# Short chain dehydrogenase (NCU02018) in Neurospora crassa [Q7SFL4]

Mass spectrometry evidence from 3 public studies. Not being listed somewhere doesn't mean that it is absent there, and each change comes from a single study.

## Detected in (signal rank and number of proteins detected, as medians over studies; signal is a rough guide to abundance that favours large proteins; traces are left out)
  conidia — no. 870 of 3600 (1 study)
  mycelium — no. 900 of 3600 (1 study)
  cultured cells — no. 960 of 3200 (2 studies, 900 to 1000)